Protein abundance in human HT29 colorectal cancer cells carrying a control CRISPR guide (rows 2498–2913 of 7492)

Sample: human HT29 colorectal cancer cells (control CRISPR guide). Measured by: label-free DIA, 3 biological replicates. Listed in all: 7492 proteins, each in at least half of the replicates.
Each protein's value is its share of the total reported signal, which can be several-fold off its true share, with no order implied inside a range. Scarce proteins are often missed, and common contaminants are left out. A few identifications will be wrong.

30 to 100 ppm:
ABCF3 (ATP-binding cassette sub-family F member 3) [Q9NUQ8]; ABI1 (Abl interactor 1) [Q8IZP0]; ACADS (Short-chain specific acyl-CoA dehydrogenase, mitochondrial) [P16219]; ACOT9 (Acyl-coenzyme A thioesterase 9, mitochondrial) [Q9Y305]; ACSL4 (Long-chain-fatty-acid--CoA ligase 4) [O60488]; ACTR3B (Actin-related protein 3B) [Q9P1U1]; ADAM9 (Disintegrin and metalloproteinase domain-containing protein 9) [Q13443]; ADD3 (Gamma-adducin) [Q9UEY8]; ADNP (Activity-dependent neuroprotector homeobox protein) [Q9H2P0]; ADPRS (ADP-ribosylhydrolase ARH3) [Q9NX46]; AFG2A (ATPase family gene 2 protein homolog A) [Q8NB90]; AGFG1 (Arf-GAP domain and FG repeat-containing protein 1) [P52594].
AGFG2 (Arf-GAP domain and FG repeat-containing protein 2) [O95081]; AGL (Glycogen debranching enzyme) [P35573]; AHCTF1 (Protein ELYS) [Q8WYP5]; AIFM2 (Ferroptosis suppressor protein 1) [Q9BRQ8]; ALDH4A1 (Delta-1-pyrroline-5-carboxylate dehydrogenase, mitochondrial) [P30038]; ANAPC7 (Anaphase-promoting complex subunit 7) [Q9UJX3]; ANO6 (Anoctamin-6) [Q4KMQ2]; AP1AR (AP-1 complex-associated regulatory protein) [Q63HQ0]; AP1S3 (AP-1 complex subunit sigma-3) [Q96PC3]; AP2A2 (AP-2 complex subunit alpha-2) [O94973]; AREL1 (Apoptosis-resistant E3 ubiquitin protein ligase 1) [O15033]; ARFGAP2 (ADP-ribosylation factor GTPase-activating protein 2) [Q8N6H7].
ARFIP1 (Arfaptin-1) [P53367]; ARHGEF2 (Rho guanine nucleotide exchange factor 2) [Q92974]; ATAD1 (Outer mitochondrial transmembrane helix translocase) [Q8NBU5]; ATG16L1 (Autophagy-related protein 16-1) [Q676U5]; ATOX1 (Copper transport protein ATOX1) [O00244]; ATP2B1 (Plasma membrane calcium-transporting ATPase 1) [P20020]; ATP5PF (ATP synthase peripheral stalk subunit F6, mitochondrial) [P18859]; ATP6V0A1 (V-type proton ATPase 116 kDa subunit a 1) [Q93050]; ATP6V1H (V-type proton ATPase subunit H) [Q9UI12]; BAHD1 (Bromo adjacent homology domain-containing 1 protein) [Q8TBE0]; BAZ1B (Tyrosine-protein kinase BAZ1B) [Q9UIG0]; BCL10 (B-cell lymphoma/leukemia 10) [O95999].
BCL7C (B-cell CLL/lymphoma 7 protein family member C) [Q8WUZ0]; BDH1 (D-beta-hydroxybutyrate dehydrogenase, mitochondrial) [Q02338]; BMS1 (Ribosome biogenesis protein BMS1 homolog) [Q14692]; BRAT1 (Integrator complex assembly factor BRAT1) [Q6PJG6]; C1D (Nuclear nucleic acid-binding protein C1D) [Q13901]; C8orf33 (UPF0488 protein C8orf33) [Q9H7E9]; CAMK2G (Calcium/calmodulin-dependent protein kinase type II subunit gamma) [Q13555]; CASC3 (Protein CASC3) [O15234]; CASP7 (Caspase-7) [P55210]; CCNH (Cyclin-H) [P51946]; CD109 (CD109 antigen) [Q6YHK3]; CDC20 (Cell division cycle protein 20 homolog) [Q12834].
CDC34 (Ubiquitin-conjugating enzyme E2 R1) [P49427]; CDK5RAP1 (Mitochondrial tRNA methylthiotransferase CDK5RAP1) [Q96SZ6]; CDK9 (Cyclin-dependent kinase 9) [P50750]; CEP131 (Centrosomal protein of 131 kDa) [Q9UPN4]; CEP55 (Centrosomal protein of 55 kDa) [Q53EZ4]; CERT1 (Ceramide transfer protein) [Q9Y5P4]; CFDP1 (Craniofacial development protein 1) [Q9UEE9]; CHAMP1 (Chromosome alignment-maintaining phosphoprotein 1) [Q96JM3]; CHTOP (Chromatin target of PRMT1 protein) [Q9Y3Y2]; CIAO2B (Cytosolic iron-sulfur assembly component 2B) [Q9Y3D0]; CIBAR1 (CBY1-interacting BAR domain-containing protein 1) [A1XBS5]; CIC (Protein capicua homolog) [Q96RK0].
CISD1 (CDGSH iron-sulfur domain-containing protein 1) [Q9NZ45]; CKS2 (Cyclin-dependent kinases regulatory subunit 2) [P33552]; CLPP (ATP-dependent Clp protease proteolytic subunit, mitochondrial) [Q16740]; CMSS1 (Protein CMSS1) [Q9BQ75]; COA3 (Cytochrome c oxidase assembly factor 3 homolog, mitochondrial) [Q9Y2R0]; COG3 (Conserved oligomeric Golgi complex subunit 3) [Q96JB2]; COG7 (Conserved oligomeric Golgi complex subunit 7) [P83436]; COPS7A (COP9 signalosome complex subunit 7a) [Q9UBW8]; COQ6 (Ubiquinone biosynthesis monooxygenase COQ6, mitochondrial) [Q9Y2Z9]; COX6B1 (Cytochrome c oxidase subunit 6B1) [P14854]; CPS1 (Carbamoyl-phosphate synthase [ammonia], mitochondrial) [P31327]; CPT1A (Carnitine O-palmitoyltransferase 1, liver isoform) [P50416].
CRYL1 (Lambda-crystallin homolog) [Q9Y2S2]; CSNK1D (Casein kinase I isoform delta) [P48730]; CTSA (Lysosomal protective protein) [P10619]; CTSC (Dipeptidyl peptidase 1) [P53634]; CTTNBP2NL (CTTNBP2 N-terminal-like protein) [Q9P2B4]; CUSTOS (Protein CUSTOS) [Q96C57]; CWF19L1 (CWF19-like protein 1) [Q69YN2]; CXADR (Coxsackievirus and adenovirus receptor) [P78310]; DCK (Deoxycytidine kinase) [P27707]; DCPS (m7GpppX diphosphatase) [Q96C86]; DCTN4 (Dynactin subunit 4) [Q9UJW0]; DCUN1D5 (DCN1-like protein 5) [Q9BTE7].
DDA1 (DET1- and DDB1-associated protein 1) [Q9BW61]; DDX52 (Probable ATP-dependent RNA helicase DDX52) [Q9Y2R4]; DFFB (DNA fragmentation factor subunit beta) [O76075]; DHRS7 (Dehydrogenase/reductase SDR family member 7) [Q9Y394]; DHRS7B (Dehydrogenase/reductase SDR family member 7B) [Q6IAN0]; DHX40 (Probable ATP-dependent RNA helicase DHX40) [Q8IX18]; DMAP1 (DNA methyltransferase 1-associated protein 1) [Q9NPF5]; DNAJC10 (DnaJ homolog subfamily C member 10) [Q8IXB1]; DNAJC11 (DnaJ homolog subfamily C member 11) [Q9NVH1]; DNPEP (Aspartyl aminopeptidase) [Q9ULA0]; DOCK5 (Dedicator of cytokinesis protein 5) [Q9H7D0]; EARS2 (Nondiscriminating glutamyl-tRNA synthetase EARS2, mitochondrial) [Q5JPH6].
EDRF1 (Erythroid differentiation-related factor 1) [Q3B7T1]; EIF2B5 (Translation initiation factor eIF2B subunit epsilon) [Q13144]; ELP2 (Elongator complex protein 2) [Q6IA86]; EMC7 (Endoplasmic reticulum membrane protein complex subunit 7) [Q9NPA0]; ENDOD1 (Endonuclease domain-containing 1 protein) [O94919]; EPHB4 (Ephrin type-B receptor 4) [P54760]; EPS8L2 (Epidermal growth factor receptor kinase substrate 8-like protein 2) [Q9H6S3]; ERCC2 (General transcription and DNA repair factor IIH helicase subunit XPD) [P18074]; ERCC6L (DNA excision repair protein ERCC-6-like) [Q2NKX8]; ERGIC1 (Endoplasmic reticulum-Golgi intermediate compartment protein 1) [Q969X5]; ERI1 (3'-5' exoribonuclease 1) [Q8IV48]; ERVK3-1 (Endogenous retrovirus group K3 member 1) [B3KNS4].
ESF1 (ESF1 homolog) [Q9H501]; ESRP2 (Epithelial splicing regulatory protein 2) [Q9H6T0]; ESYT2 (Extended synaptotagmin-2) [A0FGR8]; EXOSC10 (Exosome complex component 10) [Q01780]; EXT2 (Exostosin-2) [Q93063]; FADD (FAS-associated death domain protein) [Q13158]; FAF1 (FAS-associated factor 1) [Q9UNN5]; FAM241B (Protein FAM241B) [Q96D05]; FAM50A (Protein FAM50A) [Q14320]; FAM83H (Protein FAM83H) [Q6ZRV2]; FAM98A (Protein FAM98A) [Q8NCA5]; FBXO2 (F-box only protein 2) [Q9UK22].
FCF1 (rRNA-processing protein FCF1 homolog) [Q9Y324]; FKBP5 (Peptidyl-prolyl cis-trans isomerase FKBP5) [Q13451]; FKBP9 (Peptidyl-prolyl cis-trans isomerase FKBP9) [O95302]; FNTB (Protein farnesyltransferase subunit beta) [P49356]; FOCAD (Focadhesin) [Q5VW36]; FRG1 (Protein FRG1) [Q14331]; FYCO1 (FYVE and coiled-coil domain-containing protein 1) [Q9BQS8]; GATB (Glutamyl-tRNA(Gln) amidotransferase subunit B, mitochondrial) [O75879]; GBF1 (Golgi-specific brefeldin A-resistance guanine nucleotide exchange factor 1) [Q92538]; GDA (Guanine deaminase) [Q9Y2T3]; GDF15 (Growth/differentiation factor 15) [Q99988]; GEMIN4 (Gem-associated protein 4) [P57678].
GGH (Gamma-glutamyl hydrolase) [Q92820]; GIGYF2 (GRB10-interacting GYF protein 2) [Q6Y7W6]; GNG12 (Guanine nucleotide-binding protein G(I)/G(S)/G(O) subunit gamma-12) [Q9UBI6]; GNPNAT1 (Glucosamine 6-phosphate N-acetyltransferase) [Q96EK6]; GOLGA5 (Golgin subfamily A member 5) [Q8TBA6]; GOPC (Golgi-associated PDZ and coiled-coil motif-containing protein) [Q9HD26]; GPD1L (Glycerol-3-phosphate dehydrogenase 1-like protein) [Q8N335]; GPKOW (G-patch domain and KOW motifs-containing protein) [Q92917]; GTF3C4 (General transcription factor 3C polypeptide 4) [Q9UKN8]; H1-4 (Histone H1.4) [P10412]; HAUS1 (HAUS augmin-like complex subunit 1) [Q96CS2]; HAUS8 (HAUS augmin-like complex subunit 8) [Q9BT25].
HDGFL2 (Hepatoma-derived growth factor-related protein 2) [Q7Z4V5]; HEBP1 (Heme-binding protein 1) [Q9NRV9]; HELLS (Lymphoid-specific helicase) [Q9NRZ9]; HIBADH (3-hydroxyisobutyrate dehydrogenase, mitochondrial) [P31937]; HIBCH (3-hydroxyisobutyryl-CoA hydrolase, mitochondrial) [Q6NVY1]; HIF1AN (Hypoxia-inducible factor 1-alpha inhibitor) [Q9NWT6]; HIP1R (Huntingtin-interacting protein 1-related protein) [O75146]; HK2 (Hexokinase-2) [P52789]; HLA-B (HLA class I histocompatibility antigen, B alpha chain) [P01889]; HLTF (Helicase-like transcription factor) [Q14527]; HMBS (Porphobilinogen deaminase) [P08397]; HPSE (Heparanase) [Q9Y251].
HTATSF1 (17S U2 SnRNP complex component HTATSF1) [O43719]; IGBP1 (Immunoglobulin-binding protein 1) [P78318]; INPPL1 (Phosphatidylinositol 3,4,5-trisphosphate 5-phosphatase 2) [O15357]; INTS11 (Integrator complex subunit 11) [Q5TA45]; INTS3 (Integrator complex subunit 3) [Q68E01]; IRF2BP1 (Interferon regulatory factor 2-binding protein 1) [Q8IU81]; IRF2BPL (Probable E3 ubiquitin-protein ligase IRF2BPL) [Q9H1B7]; ITGA5 (Integrin alpha-5) [P08648]; ITPA (Inosine triphosphate pyrophosphatase) [Q9BY32]; ITPR3 (Inositol 1,4,5-trisphosphate-gated calcium channel ITPR3) [Q14573]; IWS1 (Protein IWS1 homolog) [Q96ST2]; KDM1A (Lysine-specific histone demethylase 1A) [O60341].
KDM2A (Lysine-specific demethylase 2A) [Q9Y2K7]; KDM3B (Lysine-specific demethylase 3B) [Q7LBC6]; KDM4B (Lysine-specific demethylase 4B) [O94953]; KIF11 (Kinesin-like protein KIF11) [P52732]; KIF13B (Kinesin-like protein KIF13B) [Q9NQT8]; KIF2A (Kinesin-like protein KIF2A) [O00139]; KIF4A (Chromosome-associated kinesin KIF4A) [O95239]; KNTC1 (Kinetochore-associated protein 1) [P50748]; KPNA6 (Importin subunit alpha-7) [O60684]; LARP7 (La-related protein 7) [Q4G0J3]; LAS1L (Ribosomal biogenesis protein LAS1L) [Q9Y4W2]; LPCAT4 (Lysophospholipid acyltransferase LPCAT4) [Q643R3].
LUC7L (Putative RNA-binding protein Luc7-like 1) [Q9NQ29]; LZIC (Protein LZIC) [Q8WZA0]; MACF1 (Microtubule-actin cross-linking factor 1, isoforms 1/2/3/4/5) [Q9UPN3]; MAD1L1 (Mitotic spindle assembly checkpoint protein MAD1) [Q9Y6D9]; MAOB (Amine oxidase [flavin-containing] B) [P27338]; MAP1S (Microtubule-associated protein 1S) [Q66K74]; MAP2K4 (Dual specificity mitogen-activated protein kinase kinase 4) [P45985]; MAP7D1 (MAP7 domain-containing protein 1) [Q3KQU3]; MCRIP1 (Mapk-regulated corepressor-interacting protein 1) [C9JLW8]; MED24 (Mediator of RNA polymerase II transcription subunit 24) [O75448]; MET (Hepatocyte growth factor receptor) [P08581]; METTL13 (eEF1A lysine and N-terminal methyltransferase) [Q8N6R0].
METTL3 (N(6)-adenosine-methyltransferase catalytic subunit METTL3) [Q86U44]; MGME1 (Mitochondrial genome maintenance exonuclease 1) [Q9BQP7]; MIA3 (Transport and Golgi organization protein 1 homolog) [Q5JRA6]; MINDY3 (Ubiquitin carboxyl-terminal hydrolase MINDY-3) [Q9H8M7]; MINPP1 (Multiple inositol polyphosphate phosphatase 1) [Q9UNW1]; MORF4L1 (Mortality factor 4-like protein 1) [Q9UBU8]; MORF4L2 (Mortality factor 4-like protein 2) [Q15014]; MOSPD2 (Motile sperm domain-containing protein 2) [Q8NHP6]; MOV10 (Helicase MOV-10) [Q9HCE1]; MPHOSPH6 (M-phase phosphoprotein 6) [Q99547]; MRGBP (MRG/MORF4L-binding protein) [Q9NV56]; MRM1 (rRNA methyltransferase 1, mitochondrial) [Q6IN84].
MRPL10 (Large ribosomal subunit protein uL10m) [Q7Z7H8]; MRPL20 (Large ribosomal subunit protein bL20m) [Q9BYC9]; MRPL3 (Large ribosomal subunit protein uL3m) [P09001]; MRPL40 (Large ribosomal subunit protein mL40) [Q9NQ50]; MRPL57 (Large ribosomal subunit protein mL63) [Q9BQC6]; MRPS11 (Small ribosomal subunit protein uS11m) [P82912]; MRPS15 (Small ribosomal subunit protein uS15m) [P82914]; MRPS18A (Large ribosomal subunit protein mL66) [Q9NVS2]; MRPS18B (Small ribosomal subunit protein mS40) [Q9Y676]; MRPS21 (Small ribosomal subunit protein bS21m) [P82921]; MRPS24 (Small ribosomal subunit protein uS3m) [Q96EL2]; MRPS26 (Small ribosomal subunit protein mS26) [Q9BYN8].
MRPS31 (Small ribosomal subunit protein mS31) [Q92665]; MRPS35 (Small ribosomal subunit protein mS35) [P82673]; MSI2 (RNA-binding protein Musashi homolog 2) [Q96DH6]; MTPAP (Poly(A) RNA polymerase, mitochondrial) [Q9NVV4]; MTX1 (Metaxin-1) [Q13505]; NAA16 (N-alpha-acetyltransferase 16, NatA auxiliary subunit) [Q6N069]; NAGK (N-acetyl-D-glucosamine kinase) [Q9UJ70]; NCAPG2 (Condensin-2 complex subunit G2) [Q86XI2]; NCSTN (Nicastrin) [Q92542]; NDRG3 (Protein NDRG3) [Q9UGV2]; NDUFAF1 (Complex I intermediate-associated protein 30, mitochondrial) [Q9Y375]; NDUFAF2 (NADH dehydrogenase [ubiquinone] 1 alpha subcomplex assembly factor 2) [Q8N183].
NDUFAF4 (NADH dehydrogenase [ubiquinone] 1 alpha subcomplex assembly factor 4) [Q9P032]; NDUFB11 (NADH dehydrogenase [ubiquinone] 1 beta subcomplex subunit 11, mitochondrial) [Q9NX14]; NDUFB3 (NADH dehydrogenase [ubiquinone] 1 beta subcomplex subunit 3) [O43676]; NDUFB8 (NADH dehydrogenase [ubiquinone] 1 beta subcomplex subunit 8, mitochondrial) [O95169]; NDUFB9 (NADH dehydrogenase [ubiquinone] 1 beta subcomplex subunit 9) [Q9Y6M9]; NDUFS4 (NADH dehydrogenase [ubiquinone] iron-sulfur protein 4, mitochondrial) [O43181]; NELFE (Negative elongation factor E) [P18615]; NF2 (Merlin) [P35240]; NFS1 (Cysteine desulfurase) [Q9Y697]; NHLRC2 (NHL repeat-containing protein 2) [Q8NBF2]; NMD3 (60S ribosomal export protein NMD3) [Q96D46]; NMNAT1 (Nicotinamide/nicotinic acid mononucleotide adenylyltransferase 1) [Q9HAN9].
NOL10 (Nucleolar protein 10) [Q9BSC4]; NPTN (Neuroplastin) [Q9Y639]; NUBP2 (Cytosolic Fe-S cluster assembly factor NUBP2) [Q9Y5Y2]; NUCB2 (Nucleobindin-2) [P80303]; NUDCD2 (NudC domain-containing protein 2) [Q8WVJ2]; NUP153 (Nuclear pore complex protein Nup153) [P49790]; NUP160 (Nuclear pore complex protein Nup160) [Q12769]; NUP188 (Nucleoporin NUP188) [Q5SRE5]; NUP205 (Nuclear pore complex protein Nup205) [Q92621]; NUP62 (Nuclear pore glycoprotein p62) [P37198]; NUP85 (Nuclear pore complex protein Nup85) [Q9BW27]; P3H1 (Prolyl 3-hydroxylase 1) [Q32P28].
PARD3 (Partitioning defective 3 homolog) [Q8TEW0]; PBRM1 (Protein polybromo-1) [Q86U86]; PC (Pyruvate carboxylase, mitochondrial) [P11498]; PCGF2 (Polycomb group RING finger protein 2) [P35227]; PCYOX1 (Prenylcysteine oxidase 1) [Q9UHG3]; PCYT2 (Ethanolamine-phosphate cytidylyltransferase) [Q99447]; PDCL3 (Phosducin-like protein 3) [Q9H2J4]; PDS5B (Sister chromatid cohesion protein PDS5 homolog B) [Q9NTI5]; PDXP (Chronophin) [Q96GD0]; PELP1 (Proline-, glutamic acid- and leucine-rich protein 1) [Q8IZL8]; PEPD (Xaa-Pro dipeptidase) [P12955]; PFAS (Phosphoribosylformylglycinamidine synthase) [O15067].
PGM3 (Phosphoacetylglucosamine mutase) [O95394]; PHF23 (PHD finger protein 23) [Q9BUL5]; PHKB (Phosphorylase b kinase regulatory subunit beta) [Q93100]; PIGS (GPI-anchor transamidase component PIGS) [Q96S52]; PIH1D1 (PIH1 domain-containing protein 1) [Q9NWS0]; PITPNA (Phosphatidylinositol transfer protein alpha isoform) [Q00169]; PLD3 (5'-3' exonuclease PLD3) [Q8IV08]; POGZ (Pogo transposable element with ZNF domain) [Q7Z3K3]; POLD2 (DNA polymerase delta subunit 2) [P49005]; POLR1G (DNA-directed RNA polymerase I subunit RPA34) [O15446]; POLR2L (DNA-directed RNA polymerases I, II, and III subunit RPABC5) [P62875]; POLR3C (DNA-directed RNA polymerase III subunit RPC3) [Q9BUI4].
PPFIBP1 (Liprin-beta-1) [Q86W92]; PPHLN1 (Periphilin-1) [Q8NEY8]; PPIL2 (RING-type E3 ubiquitin-protein ligase PPIL2) [Q13356]; PPP2R1B (Serine/threonine-protein phosphatase 2A 65 kDa regulatory subunit A beta isoform) [P30154]; PPP3R1 (Calcineurin subunit B type 1) [P63098]; PPP4R1 (Serine/threonine-protein phosphatase 4 regulatory subunit 1) [Q8TF05]; PPP6R3 (Serine/threonine-protein phosphatase 6 regulatory subunit 3) [Q5H9R7]; PRC1 (Protein regulator of cytokinesis 1) [O43663]; PRCC (Proline-rich protein PRCC) [Q92733]; PRIM1 (DNA primase small subunit) [P49642]; PRKAR1B (cAMP-dependent protein kinase type I-beta regulatory subunit) [P31321]; PRRC1 (Protein PRRC1) [Q96M27].
PSMD9 (26S proteasome non-ATPase regulatory subunit 9) [O00233]; PSMG3 (Proteasome assembly chaperone 3) [Q9BT73]; PTBP3 (Polypyrimidine tract-binding protein 3) [O95758]; PTDSS1 (Phosphatidylserine synthase 1) [P48651]; PTK2 (Focal adhesion kinase 1) [Q05397]; PTP4A1 (Protein tyrosine phosphatase type IVA 1) [Q93096]; PUM1 (Pumilio homolog 1) [Q14671]; PUS7 (Pseudouridylate synthase 7 homolog) [Q96PZ0]; PUSL1 (tRNA pseudouridine synthase-like 1) [Q8N0Z8]; PVR (Poliovirus receptor) [P15151]; PWP1 (Periodic tryptophan protein 1 homolog) [Q13610]; RAB3A (Ras-related protein Rab-3A) [P20336].
RAB3GAP2 (Rab3 GTPase-activating protein non-catalytic subunit) [Q9H2M9]; RAE1 (mRNA export factor RAE1) [P78406]; RAF1 (RAF proto-oncogene serine/threonine-protein kinase) [P04049]; RAP2B (Ras-related protein Rap-2b) [P61225]; RASSF2 (Ras association domain-containing protein 2) [P50749]; RBM10 (RNA-binding protein 10) [P98175]; RBM34 (RNA-binding protein 34) [P42696]; RBM42 (RNA-binding protein 42) [Q9BTD8]; RFC1 (Replication factor C subunit 1) [P35251]; RFX1 (MHC class II regulatory factor RFX1) [P22670]; RIF1 (Telomere-associated protein RIF1) [Q5UIP0]; RMDN3 (Regulator of microtubule dynamics protein 3) [Q96TC7].
RNF2 (E3 ubiquitin-protein ligase RING2) [Q99496]; RNF214 (RING finger protein 214) [Q8ND24]; ROCK2 (Rho-associated protein kinase 2) [O75116]; RPL36AL (Ribosomal protein eL42-like) [Q969Q0]; RPS6KA3 (Ribosomal protein S6 kinase alpha-3) [P51812]; RRP1 (Ribosomal RNA processing protein 1 homolog A) [P56182]; RTCA (RNA 3'-terminal phosphate cyclase) [O00442]; SACM1L (Phosphatidylinositol-3-phosphatase SAC1) [Q9NTJ5]; SART1 (U4/U6.U5 tri-snRNP-associated protein 1) [O43290]; SBF1 (Myotubularin-related protein 5) [O95248]; SCAMP3 (Secretory carrier-associated membrane protein 3) [O14828]; SDCBP (Syntenin-1) [O00560].
SEC24B (Protein transport protein Sec24B) [O95487]; SEC31A (Protein transport protein Sec31A) [O94979]; SETD3 (Actin-histidine N-methyltransferase) [Q86TU7]; SHMT1 (Serine hydroxymethyltransferase, cytosolic) [P34896]; SHOC2 (Leucine-rich repeat protein SHOC-2) [Q9UQ13]; SHTN1 (Shootin-1) [A0MZ66]; SKIC2 (Superkiller complex protein 2) [Q15477]; SKIC8 (Superkiller complex protein 8) [Q9GZS3]; SLC25A30 (Kidney mitochondrial carrier protein 1) [Q5SVS4]; SLC4A1AP (Kanadaptin) [Q9BWU0]; SLC7A1 (High affinity cationic amino acid transporter 1) [P30825]; SMYD5 (Protein-lysine N-trimethyltransferase SMYD5) [Q6GMV2].
SNAP23 (Synaptosomal-associated protein 23) [O00161]; SNTB2 (Beta-2-syntrophin) [Q13425]; SPINT1 (Kunitz-type protease inhibitor 1) [O43278]; SRP19 (Signal recognition particle 19 kDa protein) [P09132]; SSU72 (RNA polymerase II subunit A C-terminal domain phosphatase SSU72) [Q9NP77]; ST14 (Suppressor of tumorigenicity 14 protein) [Q9Y5Y6]; STX7 (Syntaxin-7) [O15400]; STXBP2 (Syntaxin-binding protein 2) [Q15833]; SUCLG2 (Succinate--CoA ligase [GDP-forming] subunit beta, mitochondrial) [Q96I99]; SUMF2 (Inactive C-alpha-formylglycine-generating enzyme 2) [Q8NBJ7]; SUN1 (SUN domain-containing protein 1) [O94901]; SUPV3L1 (ATP-dependent RNA helicase SUPV3L1, mitochondrial) [Q8IYB8].
SURF6 (Surfeit locus protein 6) [O75683]; SYAP1 (Synapse-associated protein 1) [Q96A49]; TANGO6 (Transport and Golgi organization protein 6 homolog) [Q9C0B7]; TBCD (Tubulin-specific chaperone D) [Q9BTW9]; TBL2 (Transducin beta-like protein 2) [Q9Y4P3]; TGM2 (Protein-glutamine gamma-glutamyltransferase 2) [P21980]; THOC2 (THO complex subunit 2) [Q8NI27]; THUMPD3 (tRNA (guanine(6)-N(2))-methyltransferase THUMP3) [Q9BV44]; THYN1 (Thymocyte nuclear protein 1) [Q9P016]; TIPRL (TIP41-like protein) [O75663]; TLE3 (Transducin-like enhancer protein 3) [Q04726]; TMED4 (Transmembrane emp24 domain-containing protein 4) [Q7Z7H5].
TMEM11 (Transmembrane protein 11, mitochondrial) [P17152]; TNFRSF10A (Tumor necrosis factor receptor superfamily member 10A) [O00220]; TNIP2 (TNFAIP3-interacting protein 2) [Q8NFZ5]; TNKS1BP1 (182 kDa tankyrase-1-binding protein) [Q9C0C2]; TOLLIP (Toll-interacting protein) [Q9H0E2]; TOP2B (DNA topoisomerase 2-beta) [Q02880]; TOR1AIP2 (Torsin-1A-interacting protein 2) [Q8NFQ8]; TPBG (Trophoblast glycoprotein) [Q13641]; TPP2 (Tripeptidyl-peptidase 2) [P29144]; TSG101 (Tumor susceptibility gene 101 protein) [Q99816]; TSSC4 (U5 small nuclear ribonucleoprotein TSSC4) [Q9Y5U2]; TTC4 (Tetratricopeptide repeat protein 4) [O95801].
TTC9C (Tetratricopeptide repeat protein 9C) [Q8N5M4]; TWNK (Twinkle mtDNA helicase) [Q96RR1]; UBA5 (Ubiquitin-like modifier-activating enzyme 5) [Q9GZZ9]; UBE2A (Ubiquitin-conjugating enzyme E2 A) [P49459]; UBE3A (Ubiquitin-protein ligase E3A) [Q05086]; UBL5 (Ubiquitin-like protein 5) [Q9BZL1]; UBQLN2 (Ubiquilin-2) [Q9UHD9]; UBR4 (E3 ubiquitin-protein ligase UBR4) [Q5T4S7]; UFC1 (Ubiquitin-fold modifier-conjugating enzyme 1) [Q9Y3C8]; UFL1 (E3 UFM1-protein ligase 1) [O94874]; URI1 (Unconventional prefoldin RPB5 interactor 1) [O94763]; UROD (Uroporphyrinogen decarboxylase) [P06132].
USP4 (Ubiquitin carboxyl-terminal hydrolase 4) [Q13107]; USP8 (Ubiquitin carboxyl-terminal hydrolase 8) [P40818]; UTP3 (Something about silencing protein 10) [Q9NQZ2]; VIRMA (Protein virilizer homolog) [Q69YN4]; VMP1 (Vacuole membrane protein 1) [Q96GC9]; VPS11 (Vacuolar protein sorting-associated protein 11 homolog) [Q9H270]; VPS13C (Intermembrane lipid transfer protein VPS13C) [Q709C8]; VPS25 (Vacuolar protein-sorting-associated protein 25) [Q9BRG1]; WASF2 (Actin-binding protein WASF2) [Q9Y6W5]; WASHC5 (WASH complex subunit 5) [Q12768]; WDR91 (WD repeat-containing protein 91) [A4D1P6]; XPNPEP3 (Xaa-Pro aminopeptidase 3) [Q9NQH7].
XPO7 (Exportin-7) [Q9UIA9]; XPOT (Exportin-T) [O43592]; XRCC1 (DNA repair protein XRCC1) [P18887]; XRCC4 (DNA repair protein XRCC4) [Q13426]; YTHDC1 (YTH domain-containing protein 1) [Q96MU7]; ZC3H11A (Zinc finger CCCH domain-containing protein 11A) [O75152]; ZC3H14 (Zinc finger CCCH domain-containing protein 14) [Q6PJT7]; ZFAND1 (AN1-type zinc finger protein 1) [Q8TCF1]; ZFYVE16 (Zinc finger FYVE domain-containing protein 16) [Q7Z3T8]; ZNF512 (Zinc finger protein 512) [Q96ME7]; ZNF593 (Zinc finger protein 593) [O00488]; ZPR1 (Zinc finger protein ZPR1) [O75312].
ZRANB2 (Zinc finger Ran-binding domain-containing protein 2) [O95218].

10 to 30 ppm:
ABCC4 (ATP-binding cassette sub-family C member 4) [O15439]; FIS1 (Mitochondrial fission 1 protein) [Q9Y3D6]; GLRX5 (Glutaredoxin-related protein 5, mitochondrial) [Q86SX6]; LIG1 (DNA ligase 1) [P18858]; MRPS25 (Small ribosomal subunit protein mS25) [P82663]; MYO18A (Unconventional myosin-XVIIIa) [Q92614]; VMA21 (Vacuolar ATPase assembly integral membrane protein VMA21) [Q3ZAQ7].